# TG 22:4_38:2

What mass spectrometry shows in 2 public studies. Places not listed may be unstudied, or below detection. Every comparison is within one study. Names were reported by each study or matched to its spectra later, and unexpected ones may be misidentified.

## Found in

liver (Mus musculus) [1 study]
liver tumor (Mus musculus) [1 study]

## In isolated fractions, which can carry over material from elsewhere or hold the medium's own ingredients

SH-SY5Y cells, endolysosomes (Homo sapiens) [1 study]

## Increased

high fat diet vs control diet, both PBS injected, in liver of adult male C57BL/6N mice: 13-fold (n=4)